== Actin beta like 2 (ACTBL2), Sus scrofa ==

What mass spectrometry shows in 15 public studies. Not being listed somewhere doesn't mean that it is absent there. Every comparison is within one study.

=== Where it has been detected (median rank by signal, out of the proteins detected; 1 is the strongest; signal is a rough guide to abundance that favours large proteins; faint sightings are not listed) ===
* longissimus dorsi muscle | #29 of 5100 (1 study)
* pancreatic ductal organoids | #53 of 8300 (1 study)
* lung | #23 of 920 (1 study)
* cerebral cortex | #230 of 4600 (1 study)
* pancreas | #320 of 6900 (1 study)
* caudate nucleus | #330 of 5100 (1 study)
* fermented sausage (Sus scrofa with Lactococcus lactis) | #260 of 1900 (1 study)
* lung | #610 of 6100 (1 study)
* skeletal muscle | #500 of 3000 (1 study)
* IPEC-J2 cells | #640 of 2000 (1 study)
* cerebrospinal fluid | #410 of 740 (1 study)
* IPEC-J2 cells (Sus scrofa with Salmonella enterica) | #790 of 2100 (1 study)
* heart | #920 of 2400 (1 study)
* pituitary gland | #2200 of 6400 (1 study)

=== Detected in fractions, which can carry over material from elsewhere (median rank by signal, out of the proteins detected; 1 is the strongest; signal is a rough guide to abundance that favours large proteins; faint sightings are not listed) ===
* kidney, cytosol | #170 of 1600 (1 study)
* seminal plasma, extracellular vesicles | #210 of 1200 (3 studies, 33 to 360)
* liver, cytosol | #250 of 1300 (1 study)
* liver, microsomes | #330 of 1800 (1 study)